# Phe-Ile

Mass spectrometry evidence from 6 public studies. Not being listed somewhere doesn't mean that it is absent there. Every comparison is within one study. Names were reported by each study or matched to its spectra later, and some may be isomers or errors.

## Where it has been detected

• blood plasma (Homo sapiens) — 1 study
• A549 cells (Homo sapiens) — 1 study
• A549 cells (Homo sapiens with Rickettsia parkeri) — 1 study
• blood serum (Homo sapiens) — 1 study
• urine (Homo sapiens) — 1 study
• cecal contents (Mus musculus) — 1 study
• cecal contents (Mus musculus with Eggerthella lenta) — 1 study
• large intestine contents (Mus musculus) — 1 study
• large intestine contents (Mus musculus with Eggerthella lenta) — 1 study
• small intestine contents (Mus musculus) — 1 study
• small intestine contents (Mus musculus with Eggerthella lenta) — 1 study
• cultured cells (Veillonella parvula) — 1 study
• small intestine lumen (microbial community with Homo sapiens) — 1 study
• stool (microbial community with Homo sapiens) — 1 study
• feces (microbial community with Homo sapiens) — 1 study

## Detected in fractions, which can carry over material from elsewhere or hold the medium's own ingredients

• cultured cells, culture medium (Veillonella parvula) — 1 study